# FN1, Fibronectin, Felis catus

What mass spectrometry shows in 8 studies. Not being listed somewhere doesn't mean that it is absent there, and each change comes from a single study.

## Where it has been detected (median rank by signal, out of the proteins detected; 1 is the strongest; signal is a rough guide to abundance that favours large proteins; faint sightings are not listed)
- blood serum — rank 20 of 860 (2 studies, 11 to 30)
- renal medulla — rank 120 of 2400 (1 study)
- renal cortex — rank 140 of 2600 (1 study)
- urine — rank 45 of 200 (1 study)
- connective tissue — rank 710 of 1800 (1 study)
- oocytes — rank 1600 of 3200 (1 study)

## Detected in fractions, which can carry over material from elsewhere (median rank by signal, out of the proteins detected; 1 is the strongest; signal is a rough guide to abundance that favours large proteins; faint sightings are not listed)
- kidney, amyloid fibril extract — rank 17 of 390 (1 study)
- blood plasma, extracellular vesicles — rank 27 of 120 (1 study)